SAUSA300_1960 (Putative phage-related DNA recombination protein) in Staphylococcus aureus

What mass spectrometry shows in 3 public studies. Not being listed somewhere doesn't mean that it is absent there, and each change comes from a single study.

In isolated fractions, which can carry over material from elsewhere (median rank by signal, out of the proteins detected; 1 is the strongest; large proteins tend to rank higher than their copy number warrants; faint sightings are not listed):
• cultured cells, culture medium [#200 of 1400 (1 study)]

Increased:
• secreted proteins (TCA-precipitated culture supernatant) of Staphylococcus aureus USA300 LAC grown in TSB for 5 h | xdrA mutant vs wild type, mid-exponential phase (5 h) | 3-fold (n=3)
• Staphylococcus aureus USA300 Lac (JE2) cells | 6 µM L15 (5 h) vs DMSO | 5.7-fold (n=4)

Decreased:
• secreted proteins from Staphylococcus aureus USA300 LAC cultures grown in TSB | 6 h vs 3 h of growth | 2-fold (n=4)
• secreted proteins from Staphylococcus aureus USA300 LAC cultures grown in TSB | 16 h vs 3 h of growth | 9.6-fold (n=4)